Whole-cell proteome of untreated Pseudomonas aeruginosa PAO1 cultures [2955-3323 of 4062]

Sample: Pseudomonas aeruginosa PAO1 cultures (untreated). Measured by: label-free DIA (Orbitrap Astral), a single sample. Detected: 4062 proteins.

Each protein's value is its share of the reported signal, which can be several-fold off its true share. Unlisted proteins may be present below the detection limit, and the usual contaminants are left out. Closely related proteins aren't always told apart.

| gene name | accession | name | share (ppm) |
| --- | --- | --- | --- |
| flgG | Q9I4P7 | Flagellar basal-body rod protein FlgG | 26 |
| PA3470 | Q9HYD6 | Nudix hydrolase domain-containing protein | 26 |
| PA2527 | Q9I0V6 | Probable Resistance-Nodulation-Cell Division (RND) efflux transporter | 26 |
| ftsI | G3XD46 | Peptidoglycan D,D-transpeptidase FtsI | 26 |
| PA3668 | Q9HXX2 | Fe-S metabolism associated domain-containing protein | 26 |
| PA0117 | Q9I715 | Probable short chain dehydrogenase | 26 |
| PA4911 | Q9HUQ2 | Probable permease of ABC branched-chain amino acid transporter | 26 |
| PA3889 | Q9HXC4 | Glycine-betaine-binding protein | 26 |
| wzt | G3XD58 | ABC subunit of A-band LPS efflux transporter | 26 |
| selB | Q9HV02 | Selenocysteine-specific elongation factor | 26 |
| PA5270 | Q9HTT0 | Solute-binding protein family 3/N-terminal domain-containing protein | 26 |
| PA0290 | Q9I6K0 | Diguanylate cyclase | 26 |
| PA4492 | Q9HVS9 | DUF2135 domain-containing protein | 26 |
| PA3534 | Q9HY76 | Probable oxidoreductase | 26 |
| pxpA1 | Q9I626 | 5-oxoprolinase subunit A 1 | 26 |
| PA0134 | Q9I6Z8 | Guanine deaminase | 26 |
| PA4121 | Q9HWR0 | Fumarylacetoacetase-like C-terminal domain-containing protein | 26 |
| PA2142 | Q9I1X3 | Probable short-chain dehydrogenase | 26 |
| PA0218 | Q9I6S0 | Probable transcriptional regulator | 26 |
| aruH | Q9HUI9 | Arginine--pyruvate transaminase AruH | 26 |
| panE | Q9HW09 | 2-dehydropantoate 2-reductase | 26 |
| Nbe05g27900.1 | Nbe05g27900.1 |  | 26 |
| glgE | Q9I1W4 | Alpha-1,4-glucan:maltose-1-phosphate maltosyltransferase | 26 |
| PA0275 | Q9I6L5 | Probable transcriptional regulator | 26 |
| PA1593 | Q9I3C8 | Thioesterase domain-containing protein | 26 |
| atuE | Q9HZV7 | Isohexenylglutaconyl-CoA hydratase | 25 |
| PA4929 | Q9HUN5 | GGDEF domain-containing protein | 25 |
| PA0915 | Q9I542 | DUF1456 family protein | 25 |
| bfiR | Q9HWI5 | BfiR | 25 |
| PA4041 | Q9HWY6 | Mandelate racemase/muconate lactonizing enzyme C-terminal domain-containing protein | 25 |
| PA2956 | Q9HZP2 | Radical SAM core domain-containing protein | 25 |
| PA0847 | Q9I594 | Diguanylate cyclase | 25 |
| PA2049 | Q9I266 | Alkaline phosphatase family protein | 25 |
| PA4380 | Q9HW22 | histidine kinase | 25 |
| PA4379 | Q9HW23 | Methyltransferase domain-containing protein | 25 |
| PA3467 | Q9HYD9 | Probable major facilitator superfamily (MFS) transporter | 25 |
| aroP2 | Q9I575 | Aromatic amino acid transport protein AroP2 | 25 |
| PA1500 | Q9I3L2 | Probable oxidoreductase | 25 |
| PA0817 | Q9I5C2 | Probable ring-cleaving dioxygenase | 25 |
| fliP | Q51468 | Flagellar biosynthetic protein FliP | 25 |
| PA1837 | Q9I2Q8 | DUF934 domain-containing protein | 25 |
| codB | Q9I679 | Cytosine permease | 25 |
| pqsL | Q9HWJ1 | Probable FAD-dependent monooxygenase | 25 |
| PA0475 | Q9I643 | Probable transcriptional regulator | 25 |
| soxD | Q9HTE7 | Sarcosine oxidase delta subunit | 25 |
| PA0448 | Q9I670 | HTH-type transcriptional regulator TrpI | 25 |
| PA1601 | Q9I3C0 | Probable aldehyde dehydrogenase | 25 |
| tse5 | Q9I0F4 | Toxin protein Tse5 | 25 |
| xcpW | Q00517 | Type II secretion system protein J | 25 |
| PA5145 | Q9HU39 | FAD dependent oxidoreductase domain-containing protein | 25 |
| PA3268 | Q9HYX3 | Probable TonB-dependent receptor | 25 |
| PA0386 | Q9I6A9 | Heme chaperone HemW | 25 |
| PA0060 | Q9I772 | DUF1161 domain-containing protein | 25 |
| Nbe07g04400.1 | Nbe07g04400.1 |  | 25 |
| morA | Q9HVI8 | cyclic-guanylate-specific phosphodiesterase | 25 |
| PA0991 | Q9I4X8 | HPt domain-containing protein | 25 |
| PA1486 | Q9I3M6 | S58 family peptidase | 25 |
| PA0233 | Q9I6Q5 | Probable transcriptional regulator | 25 |
| glcF | Q9HTK5 | Glycolate oxidase iron-sulfur subunit | 25 |
| PA4873 | Q9HUU0 | Probable heat-shock protein | 25 |
| phuU | O68878 | ABC-type permease | 25 |
| pelD | Q9HZE7 | PelD | 25 |
| PA2766 | Q9I077 | Probable transcriptional regulator | 25 |
| Nbe06g29770.1 | Nbe06g29770.1 |  | 24 |
| PA0043 | Q9I789 | Uncharacterized protein | 24 |
| Nbe12g10630.1 | Nbe12g10630.1 |  | 24 |
| plsX | Q9HZN5 | Phosphate acyltransferase | 24 |
| rnfA | Q9HYC0 | Ion-translocating oxidoreductase complex subunit A | 24 |
| PA5542 | Q9HT32 | Beta-lactamase-related domain-containing protein | 24 |
| PA0181 | Q9I6V1 | Probable transcriptional regulator | 24 |
| PA4987 | Q9HUH8 | Probable transcriptional regulator | 24 |
| PA2063 | Q9I252 | T6SS Phospholipase effector Tle1-like catalytic domain-containing protein | 24 |
| PA3372 | Q9HYM9 | Metallo-beta-lactamase domain-containing protein | 24 |
| PA0391 | Q9I6A4 | Dynamin N-terminal domain-containing protein | 24 |
| recN | Q9HV41 | DNA repair protein RecN | 24 |
| gdhA | Q9HVJ7 | Glutamate dehydrogenase | 24 |
| PA0938 | Q9I520 | Chain-length determining protein | 24 |
| PA1496 | Q9I3L6 | Probable potassium channel | 24 |
| dnr | G3XCW6 | Transcriptional regulator Dnr | 24 |
| PA2381 | Q9I198 | DUF1654 domain-containing protein | 24 |
| PA4573 | Q9HVL1 | Cation transporter | 24 |
| PA3944 | Q9HX72 | Acetyltransferase PA3944 | 24 |
| PA0575 | Q9I5W1 | cyclic-guanylate-specific phosphodiesterase | 24 |
| creC | Q9I654 | histidine kinase | 24 |
| PA4488 | Q9HVT3 | DUF2300 domain-containing protein | 24 |
| potA2 | Q9HY19 | Spermidine/putrescine import ATP-binding protein PotA 2 | 24 |
| pabB | Q9I2Y1 | aminodeoxychorismate synthase | 24 |
| PA4059 | Q9HWW9 | Methyltransferase | 24 |
| PA3272 | Q9HYW9 | Probable ATP-dependent DNA helicase | 24 |
| PA2535 | Q9I0U9 | Probable oxidoreductase | 24 |
| PA5071 | Q9HUB2 | Ribosomal RNA small subunit methyltransferase E | 24 |
| PA0042 | Q9I790 | Lipoprotein | 24 |
| PA3933 | Q9HX83 | Probable choline transporter | 24 |
| gnuT | Q9ZIJ1 | Gluconate permease | 24 |
| pmpM | Q9I3Y3 | Multidrug resistance protein PmpM | 23 |
| recF | Q9I7C3 | DNA replication and repair protein RecF | 23 |
| kguE | G3XCM0 | AP endonuclease | 23 |
| PA2594 | Q9I0P3 | Putative aliphatic sulfonates-binding protein | 23 |
| atsA | P51691 | Arylsulfatase | 23 |
| PA2360 | Q9I1B9 | ImpA N-terminal domain-containing protein | 23 |
| rimM | Q9HXQ0 | Ribosome maturation factor RimM | 23 |
| PA4183 | Q9HWJ8 | VOC family protein | 23 |
| prtR | Q06553 | HTH-type transcriptional regulator PrtR | 23 |
| cheD | Q9I6V8 | Probable chemoreceptor glutamine deamidase CheD | 23 |
| Nbe05g30460.1 | Nbe05g30460.1 |  | 23 |
| murJ | Q9HVM2 | Probable lipid II flippase MurJ | 23 |
| PA1438 | Q9I3Q9 | Sensor protein | 23 |
| pilD | P22610 | Prepilin leader peptidase/N-methyltransferase | 23 |
| PA2353 | Q9I1C5 | Cell division protein ZapE | 23 |
| PA1657 | Q9I368 | Type VI secretion system contractile sheath small subunit | 23 |
| PA1872 | G3XD32 | Peptidase | 23 |
| birA | Q9HWC0 | Bifunctional ligase/repressor BirA | 23 |
| PA3423 | Q9HYI2 | Probable transcriptional regulator | 23 |
| PA0476 | Q9I642 | Probable permease | 23 |
| arsC | G3XD22 | ArsC protein | 23 |
| PA4030 | Q9HWZ7 | Zinc-dependent peptidase | 23 |
| PA1639 | Q9I386 | DUF4893 domain-containing protein | 23 |
| PA2086 | Q9I229 | Probable epoxide hydrolase | 23 |
| PA4184 | Q9HWJ7 | Probable transcriptional regulator | 23 |
| PA2720 | Q9I0C2 | Uncharacterized protein | 23 |
| hitB | Q9HVA7 | Iron (III)-transport system permease HitB | 23 |
| ruvC | Q51424 | Crossover junction endodeoxyribonuclease RuvC | 23 |
| PA1026 | Q9I4U8 | Transcription elongation factor GreAB | 23 |
| PA4046 | Q9HWY2 | MFS transporter | 23 |
| PA2158 | Q9I1V7 | Probable alcohol dehydrogenase (Zn-dependent) | 23 |
| kguD | G3XCL1 | KguD | 23 |
| PA4791 | Q9HV17 | DUF4136 domain-containing protein | 23 |
| dinG | Q9I4S9 | ATP-dependent DNA helicase DinG | 22 |
| PA5248 | Q9HTU6 | Cytochrome c domain-containing protein | 22 |
| PA1164 | Q9I4H3 | tRNA threonylcarbamoyladenosine dehydratase | 22 |
| vqsM | Q9I1P2 | HTH-type transcriptional regulator VqsM | 22 |
| oruR | P72171 | Ornithine utilization regulator | 22 |
| lasI | P33883 | Acyl-homoserine-lactone synthase | 22 |
| PA3421 | Q9HYI4 | DUF1329 domain-containing protein | 22 |
| atuH | Q9HZV4 | Very-long chain acyl-CoA synthetase | 22 |
| exsA | P26993 | HTH-type transcriptional regulator ExsA | 22 |
| trhO | Q9I583 | tRNA uridine(34) hydroxylase | 22 |
| PA5464 | Q9HTA6 | Uncharacterized protein | 22 |
| ftsQ | G3XDA7 | Cell division protein FtsQ | 22 |
| PA2778 | Q9I065 | Peptidase C39-like domain-containing protein | 22 |
| PA3565 | Q9HY52 | Probable transcriptional regulator | 22 |
| PA2603 | Q9I0N4 | Probable thiosulfate sulfurtransferase | 22 |
| PA4332 | Q9HW69 | diguanylate cyclase | 22 |
| aphB | Q9I6H0 | Acetylpolyamine amidohydrolase 2 | 22 |
| desT | Q9HUS3 | DesT | 22 |
| PA0214 | Q9I6S4 | Malonyl CoA-acyl carrier protein transacylase | 22 |
| Nbe17g00940.1 | Nbe17g00940.1 |  | 22 |
| ndvB | Q9I4H4 | Beta-monoglucosyldiacylglycerol synthase | 22 |
| PA4713 | Q9HV85 | DUF4345 domain-containing protein | 22 |
| hcnB | Q9I1S2 | Hydrogen cyanide synthase subunit HcnB | 22 |
| PA5432 | Q9HTD4 | Probable acetyltransferase | 22 |
| PA5017 | Q9HUF2 | cyclic-guanylate-specific phosphodiesterase | 22 |
| PA3967 | Q9HX49 | Globin domain-containing protein | 22 |
| PA5228 | Q9HTW2 | 5-formyltetrahydrofolate cyclo-ligase | 22 |
| ambD | Q9I1H2 | AmbD | 22 |
| Nbe10g16090.1 | Nbe10g16090.1 |  | 22 |
| PA0308 | Q9I6I3 | Serine aminopeptidase S33 domain-containing protein | 22 |
| mobA | O68799 | Molybdenum cofactor guanylyltransferase | 22 |
| Nbe04g14180.1 | Nbe04g14180.1 |  | 22 |
| PA4174 | Q9HWK7 | Probable transcriptional regulator | 22 |
| PA2680 | Q9I0F8 | NADPH:quinone reductase | 22 |
| cobB2 | Q9I4E1 | NAD-dependent protein deacylase 2 | 22 |
| PA3135 | Q9HZ90 | Probable transcriptional regulator | 22 |
| catR | Q9I0X2 | Transcriptional regulator CatR | 22 |
| PA0556 | Q9I5Y0 | Lipoprotein | 22 |
| PA1383 | Q9I3W1 | Uncharacterized protein | 22 |
| Nbe06g19270.1 | Nbe06g19270.1 |  | 22 |
| PA0182 | Q9I6V0 | Probable short-chain dehydrogenase | 22 |
| PA3847 | Q9HXF9 | SRPBCC family protein | 22 |
| PA1016 | Q9I4V7 | Thiolase C-terminal domain-containing protein | 21 |
| PA2583 | Q9I0Q3 | histidine kinase | 21 |
| rluE | Q9HX48 | Ribosomal large subunit pseudouridine synthase E | 21 |
| PA0777 | Q9I5G1 | ABC transporter substrate-binding protein | 21 |
| PA4887 | Q9HUS6 | Probable major facilitator superfamily (MFS) transporter | 21 |
| PA1926 | Q9I2H8 | YcaO domain-containing protein | 21 |
| nosR | Q9HYL3 | Regulatory protein NosR | 21 |
| PA5081 | Q9HUA2 | Nudix hydrolase domain-containing protein | 21 |
| wspD | Q9HXT6 | Chemotaxis protein CheW | 21 |
| PA3076 | Q9HZD2 | Alpha/beta hydrolase | 21 |
| Nbe04g11760.1 | Nbe04g11760.1 |  | 21 |
| PA3575 | Q9HY45 | Cytochrome b561 bacterial/Ni-hydrogenase domain-containing protein | 21 |
| hpcG | Q9HWQ4 | 2-oxo-hept-3-ene-1,7-dioate hydratase | 21 |
| PA5515 | Q9HT58 | DUF3301 domain-containing protein | 21 |
| nmoR | Q9HWH8 | HTH-type transcriptional regulator NmoR | 21 |
| PA2454 | Q9I128 | Methyltransferase domain-containing protein | 21 |
| PA4716 | Q9HV82 | PhzF family phenazine biosynthesis protein | 21 |
| PA2539 | Q9I0U5 | Tyrosine specific protein phosphatases domain-containing protein | 21 |
| PA2309 | Q9I1G6 | ABC transporter substrate-binding protein | 21 |
| kdpE | Q9I388 | Two-component response regulator KdpE | 21 |
| PA3985 | Q9HX35 | DUF218 domain-containing protein | 21 |
| PA3425 | Q9HYI0 | (S)-ureidoglycine aminohydrolase cupin domain-containing protein | 21 |
| hemN | P77915 | Oxygen-independent coproporphyrinogen III oxidase | 21 |
| PA4910 | Q9HUQ3 | Branched chain amino acid ABC transporter ATP binding protein | 21 |
| rubA1 | Q9HTK7 | Rubredoxin-1 | 21 |
| PA3825 | Q9HXH7 | cyclic-guanylate-specific phosphodiesterase | 21 |
| Nbe06g34320.1 | Nbe06g34320.1 |  | 21 |
| PA1378 | Q9I3W6 | Uncharacterized protein | 21 |
| pqqE | Q9I2C0 | PqqA peptide cyclase | 21 |
| PA4796 | Q9HV12 | Glycine cleavage system protein H | 21 |
| PA1679 | Q9I346 | Uncharacterized protein | 21 |
| PA4616 | Q9HVH5 | Probable c4-dicarboxylate-binding protein | 21 |
| PA3776 | Q9HXL9 | Probable transcriptional regulator | 21 |
| PA1309 | Q9I435 | Probable transcriptional regulator | 21 |
| PA1487 | Q9I3M5 | ATP:glycerol 3-phosphotransferase | 21 |
| ttcA | Q9I4E6 | tRNA-cytidine(32) 2-sulfurtransferase | 21 |
| ydiU | Q9HUE6 | Protein nucleotidyltransferase YdiU | 20 |
| PA1572 | Q9I3E5 | ATP-NAD kinase | 20 |
| pslN | Q9I1M5 | DNA topoisomerase | 20 |
| rtcA | Q9HVJ9 | RNA 3'-terminal phosphate cyclase | 20 |
| folK | Q9HV71 | 2-amino-4-hydroxy-6-hydroxymethyldihydropteridine pyrophosphokinase | 20 |
| arnB | Q9HY65 | UDP-4-amino-4-deoxy-L-arabinose--oxoglutarate aminotransferase | 20 |
| fruA | Q9HY57 | protein-N(pi)-phosphohistidine--D-fructose phosphotransferase | 20 |
| PA0351 | Q9I6E2 | Phosphoesterase | 20 |
| PA1622 | Q9I3A0 | Probable hydrolase | 20 |
| PA1225 | Q9I4B3 | Probable NAD(P)H dehydrogenase | 20 |
| Nbe00g00890.1 | Nbe00g00890.1 |  | 20 |
| nadD | Q9HX21 | Probable nicotinate-nucleotide adenylyltransferase | 20 |
| PA0163 | Q9I6W9 | Probable transcriptional regulator | 20 |
| PA3513 | Q9HY96 | SsuA/THI5-like domain-containing protein | 20 |
| PA5370 | Q9HTJ4 | Probable major facilitator superfamily (MFS) transporter | 20 |
| PA4928 | Q9HUN6 | UPF0313 protein PA4928 | 20 |
| cynR | Q9I261 | Transcriptional regulator CynR | 20 |
| PA1853 | Q9I2P2 | Probable transcriptional regulator | 20 |
| PA4794 | Q9HV14 | N-acetyltransferase domain-containing protein | 20 |
| PA1841 | Q9I2Q4 | YbaK/aminoacyl-tRNA synthetase-associated domain-containing protein | 20 |
| PA2126 | Q9I1Y9 | ParB-like N-terminal domain-containing protein | 20 |
| PA1336 | Q9I408 | C4-dicarboxylate transport sensor protein DctB | 20 |
| PA1007 | Q9I4W6 | AI-2E family transporter | 20 |
| PA5244 | Q9HTV0 | VTT domain-containing protein | 20 |
| PA1052 | Q9I4S2 | Glycerate kinase | 20 |
| PA5238 | Q9HTV2 | Probable O-antigen acetylase | 20 |
| PA2267 | Q9I1K6 | Probable transcriptional regulator | 20 |
| PA2171 | Q9I1U4 | Hemerythrin-like domain-containing protein | 20 |
| arnA | Q9HY63 | Bifunctional polymyxin resistance protein ArnA | 20 |
| PA5529 | Q9HT44 | Probable sodium/proton antiporter | 20 |
| PA3908 | Q9HXA5 | Immunity protein 52 domain-containing protein | 20 |
| PA2046 | Q9I269 | Uncharacterized protein | 20 |
| PA1301 | Q9I443 | Probable transmembrane sensor | 20 |
| PA3599 | Q9HY27 | Probable transcriptional regulator | 20 |
| PA2123 | Q9I1Z2 | Probable transcriptional regulator | 20 |
| PA3758 | Q9HXN7 | Probable N-acetylglucosamine-6-phosphate deacetylase | 20 |
| cobN | Q9HZQ3 | Aerobic cobaltochelatase subunit CobN | 20 |
| PA4036 | Q9HWZ1 | histidine kinase | 20 |
| PA1878 | Q9I2L9 | HD domain-containing protein | 20 |
| PA2471 | Q9I111 | Fumarylacetoacetase-like C-terminal domain-containing protein | 19 |
| pabC | Q9HZN6 | Aminodeoxychorismate lyase | 19 |
| PA4145 | Q9HWN6 | Probable transcriptional regulator | 19 |
| PA4368 | Q9HW34 | RING-type E3 ubiquitin transferase | 19 |
| glmR | Q9HT24 | GlmR transcriptional regulator | 19 |
| yfiR | Q9I4L4 | Negative regulator YfiR | 19 |
| PA1889 | Q9I2K8 | Uncharacterized protein | 19 |
| PA1406 | Q9I3T8 | Polymerase nucleotidyl transferase domain-containing protein | 19 |
| PA0052 | Q9I780 | Cupin domain-containing protein | 19 |
| ladS | Q9HX42 | histidine kinase | 19 |
| hpcB | Q9HWQ7 | Homoprotocatechuate 2,3-dioxygenase | 19 |
| PA4353 | Q9HW48 | ACP phosphodiesterase | 19 |
| cobS | Q9I463 | Adenosylcobinamide-GDP ribazoletransferase | 19 |
| PA2790 | Q9I053 | Uncharacterized protein | 19 |
| PA1290 | Q9I454 | Probable transcriptional regulator | 19 |
| poxB | Q9HTQ7 | Pyruvate dehydrogenase (Cytochrome) | 19 |
| mtgA | Q9I6B7 | Biosynthetic peptidoglycan transglycosylase | 19 |
| PA2032 | Q9I283 | Probable transcriptional regulator | 19 |
| PA3230 | Q9HZ10 | N-acetyltransferase | 19 |
| PA4155 | Q9HWM6 | Luciferase-like domain-containing protein | 19 |
| PA4312 | Q9HW89 | DUF2334 domain-containing protein | 19 |
| cobJ | Q9HZU4 | Precorrin-3 methylase CobJ | 19 |
| PA2538 | Q9I0U6 | Transmembrane protein | 19 |
| lasA | P14789 | Protease LasA | 19 |
| PA3071 | Q9HZD7 | DUF58 domain-containing protein | 19 |
| PA0569 | Q9I5W7 | Uncharacterized protein | 19 |
| cobM | Q9HZP9 | Precorrin-4 C(11)-methyltransferase | 19 |
| PA3251 | Q9HYY9 | Alkaline phosphatase family protein | 19 |
| PA0169 | Q9I6W3 | diguanylate cyclase | 19 |
| Nbe02g26460.1 | Nbe02g26460.1 |  | 19 |
| aphA | Q9I3T5 | Acetylpolyamine amidohydrolase 1 | 19 |
| PA1613 | Q9I3A9 | TonB-dependent receptor | 19 |
| PA4396 | Q9HW10 | Probable two-component response regulator | 19 |
| PA0187 | Q9I6U7 | TauD/TfdA-like domain-containing protein | 19 |
| nirG | P95414 | Siroheme decarboxylase NirG subunit | 19 |
| PA3845 | Q9HXG1 | Probable transcriptional regulator | 19 |
| PA4993 | Q9HUH2 | Metal ABC transporter ATPase | 19 |
| PA3287 | Q9HYV6 | Putative ankyrin repeat protein PA3287 | 19 |
| PA4802 | Q9HV07 | CN hydrolase domain-containing protein | 18 |
| PA3321 | Q9HYS4 | Probable transcriptional regulator | 18 |
| PA4838 | Q9HUX2 | Heparan-alpha-glucosaminide N-acetyltransferase catalytic domain-containing protein | 18 |
| tse3 | Q9HYC5 | Peptidoglycan muramidase Tse3 | 18 |
| Nbe03g02030.1 | Nbe03g02030.1 |  | 18 |
| PA3783 | Q9HXL2 | Isochorismatase-like domain-containing protein | 18 |
| PA5087 | Q9HU96 | Sel1 repeat family protein | 18 |
| PA1264 | Q9I480 | Probable transcriptional regulator | 18 |
| PA5446 | Q9HTC1 | YjiS-like domain-containing protein | 18 |
| PA5020 | Q9HUE9 | Probable acyl-CoA dehydrogenase | 18 |
| PA1539 | Q9I3H4 | HTH tetR-type domain-containing protein | 18 |
| PA2936 | Q9HZR1 | Cytochrome b561 bacterial/Ni-hydrogenase domain-containing protein | 18 |
| PA0217 | Q9I6S1 | Probable transcriptional regulator | 18 |
| Nbe13g03440.1 | Nbe13g03440.1 |  | 18 |
| PA3778 | Q9HXL7 | Probable transcriptional regulator | 18 |
| PA2814 | Q9I029 | Transglutaminase-like domain-containing protein | 18 |
| moaB1 | Q9HX98 | Molybdenum cofactor biosynthesis protein B | 18 |
| PA2724 | Q9I0B8 | Cyclic nucleotide-binding domain-containing protein | 18 |
| pchR | P40883 | Regulatory protein PchR | 18 |
| PA4634 | Q9HVF7 | Abasic site processing protein | 18 |
| PA0352 | Q9I6E1 | Probable transporter | 18 |
| cifR | Q9HZR6 | CifR | 18 |
| PA2525 | Q9I0V8 | Probable outer membrane protein | 18 |
| Nbe05g35330.1 | Nbe05g35330.1 |  | 18 |
| PA2708 | Q9I0D4 | DUF748 domain-containing protein | 18 |
| hpaB | Q9HWT7 | 4-hydroxyphenylacetate 3-monooxygenase oxygenase component | 18 |
| PA2108 | Q9I207 | Probable decarboxylase | 18 |
| PA0343 | Q9I6F0 | Methyltransferase FkbM domain-containing protein | 18 |
| PA0583 | Q9I5V4 | 2-amino-4-hydroxy-6-hydroxymethyldihydropteridine diphosphokinase | 18 |
| PA4965 | Q9HUK0 | TIGR02281 family clan AA aspartic protease | 18 |
| PA0032 | Q9I798 | Probable transcriptional regulator | 18 |
| copS | Q9I033 | Sensor protein | 18 |
| PA1437 | Q9I3R0 | Probable two-component response regulator | 18 |
| PA3851 | Q9HXF5 | VIT family protein | 18 |
| PA0990 | Q9I4X9 | Nudix hydrolase domain-containing protein | 18 |
| PA4188 | Q9HWJ3 | Dihydrodipicolinate synthase family protein | 18 |
| glcC | Q9HTK2 | Transcriptional regulator GlcC | 18 |
| Nbe08g03880.1 | Nbe08g03880.1 |  | 18 |
| Nbe01g25060.1 | Nbe01g25060.1 |  | 18 |
| PA3343 | Q9HYQ2 | diguanylate cyclase | 18 |
| PA0840 | Q9I5A0 | Probable oxidoreductase | 18 |
| PA1116 | Q9I4L9 | S1 motif domain-containing protein | 18 |
| PA1605 | Q9I3B6 | Amidohydrolase-related domain-containing protein | 17 |
| PA0452 | Q9I666 | Probable stomatin-like protein | 17 |
| atuB | Q9HZW0 | Peroxisomal trans-2-enoyl-CoA reductase | 17 |
| halS | Q9I3S9 | Putative AHL lactonase | 17 |
| pqsA | Q9I4X3 | Anthranilate--CoA ligase | 17 |
| bkdR | Q9I1M3 | Bkd operon transcriptional regulator | 17 |
| PA0622 | G3XD39 | Probable bacteriophage protein | 17 |
| Nbe14g07010.1 | Nbe14g07010.1 |  | 17 |
| PA2906 | Q9HZU1 | Probable oxidoreductase | 17 |
| PA3683 | Q9HXV7 | DUF72 domain-containing protein | 17 |
| PA2115 | Q9I200 | Probable transcriptional regulator | 17 |
| PA2341 | Q9I1D7 | Probable ATP-binding component of ABC maltose/mannitol transporter | 17 |
| PA0559 | Q9I5X7 | NAD(P)/FAD-dependent oxidoreductase | 17 |
| PA3504 | Q9HYA5 | Probable aldehyde dehydrogenase | 17 |
| Nbe11g26190.1 | Nbe11g26190.1 |  | 17 |
| PA4288 | Q9HWB2 | Probable transcriptional regulator | 17 |
| cobI | Q9HZU3 | Precorrin-2 C(20)-methyltransferase | 17 |
| bpt | Q9I0M0 | Aspartate/glutamate leucyltransferase | 17 |
| PA3249 | Q9HYZ1 | Probable transcriptional regulator | 17 |
| kdpB | P57698 | Potassium-transporting ATPase ATP-binding subunit | 17 |
| PA1274 | Q9I470 | Nitroreductase domain-containing protein | 17 |
| PA1535 | Q9I3H8 | Probable acyl-CoA dehydrogenase | 17 |
| PA0821 | Q9I5B8 | DUF3396 domain-containing protein | 17 |
| PA2874 | Q9HZX2 | Uncharacterized protein | 17 |
| PA2930 | Q9HZR7 | Probable transcriptional regulator | 17 |
| PA5211 | Q9HTX9 | NfeD-like C-terminal domain-containing protein | 17 |
| rcsF | Q9RPT0 | Putative S-adenosylmethionine-dependent methyltransferase RcsF | 17 |
| PA1995 | Q9I2B4 | MmcQ/YjbR family DNA-binding protein | 17 |
| aotM | G3XCZ5 | Histidine/lysine/arginine/ornithine transport system permease protein HisM | 17 |
| PA1602 | Q9I3B9 | Probable oxidoreductase | 17 |
| bfiS | Q9HWI4 | histidine kinase | 17 |
| Nbe03g32110.1 | Nbe03g32110.1 |  | 17 |
| fosA | Q9I4K6 | Glutathione transferase FosA | 17 |
| PA1630 | Q9I392 | Probable transcriptional regulator | 17 |
| ambC | Q9I1H1 | AmbC | 17 |
| PA0073 | Q9I759 | Probable ATP-binding component of ABC transporter | 17 |
| PA2701 | Q9I0E1 | Probable major facilitator superfamily (MFS) transporter | 17 |
| PA4784 | Q9HV24 | Probable transcriptional regulator | 17 |
| PA4347 | Q9HW54 | Beta-lactamase-related domain-containing protein | 17 |
| PA1138 | Q9I4J7 | Probable transcriptional regulator | 17 |
| PA0816 | Q9I5C3 | Probable transcriptional regulator | 17 |
| plcR | P40695 | Phospholipase C accessory protein PlcR | 17 |
| cobD | Q9I469 | Cobalamin biosynthesis protein CobD | 17 |
| PA2365 | Q9I1B4 | Type VI secretion system contractile sheath small subunit | 17 |
| PA4712 | Q9HV86 | DUF4136 domain-containing protein | 16 |